HexCer 18:1;O2/18:2

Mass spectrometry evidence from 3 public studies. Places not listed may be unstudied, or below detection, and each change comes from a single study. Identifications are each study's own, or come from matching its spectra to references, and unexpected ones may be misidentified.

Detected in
- T3M4 cells (Homo sapiens); 1 study
- liver (Mus musculus); 1 study
- liver tumor (Mus musculus); 1 study

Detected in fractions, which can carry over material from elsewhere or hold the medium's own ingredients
- SH-SY5Y cells, endolysosomes (Homo sapiens); 1 study